## CDC40 (Pre-mRNA-processing factor 17) in Drosophila melanogaster [Q9VD52]

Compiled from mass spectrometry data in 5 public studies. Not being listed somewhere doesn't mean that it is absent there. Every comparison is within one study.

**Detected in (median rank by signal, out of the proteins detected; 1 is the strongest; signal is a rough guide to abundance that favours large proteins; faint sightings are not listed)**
• prepupa: no. 980 of 6900 (1 study)
• larva: no. 1100 of 5000 (1 study)
• S2R+ cells: no. 2400 of 4200 (1 study)

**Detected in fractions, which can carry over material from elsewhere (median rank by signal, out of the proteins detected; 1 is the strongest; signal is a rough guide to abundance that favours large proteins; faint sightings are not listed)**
• embryo, nucleus: no. 550 of 3600 (1 study)

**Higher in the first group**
• Fl(2)d knockdown vs lacZ control knockdown, in Drosophila S2R+ cells: 1.6x (n=4)

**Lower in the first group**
• P. entomophila infection (16 h) vs uninfected, in dissected guts of adult female Drosophila melanogaster: 1.6x (n=5)

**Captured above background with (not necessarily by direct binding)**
• UV crosslinked vs non-crosslinked, in oligo-dT polyA+ RNA pull-downs from Drosophila S2 cells: quantified only in UV (n=3)
• formaldehyde crosslinked vs non-crosslinked, in oligo-dT polyA+ RNA pull-downs from Drosophila S2 cells: 12x (n=3)